**FACT complex subunit SSRP1 (ssrp1), Xenopus laevis**

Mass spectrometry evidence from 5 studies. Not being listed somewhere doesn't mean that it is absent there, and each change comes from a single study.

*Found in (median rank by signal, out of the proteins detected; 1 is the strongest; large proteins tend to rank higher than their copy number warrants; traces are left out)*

* oocytes — no. 800 of 5100 (1 study)

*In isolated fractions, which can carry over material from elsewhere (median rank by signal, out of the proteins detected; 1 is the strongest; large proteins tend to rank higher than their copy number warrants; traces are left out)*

* egg extract, chromatin — no. 13 of 1100 (3 studies, 5 to 98)

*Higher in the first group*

* UV-C irradiated DNA vs untreated DNA — sperm chromatin re-isolated from Xenopus laevis egg extract — 2.7-fold (n=4)
* UV-C (2000 J/m2) treated vs untreated sperm chromatin, both in mock-depleted extract — chromatin-bound proteins from sperm chromatin incubated in Xenopus laevis egg extract — 2.8-fold (n=4)

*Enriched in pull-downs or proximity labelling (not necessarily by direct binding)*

* SCAI-C antibody pull-down vs control IgG — antibody pull-downs from Xenopus laevis egg extract — 94-fold (n=4)
* DNA beads vs control — DNA-bead pull-downs from Xenopus laevis egg extract — 5.5-fold (n=4)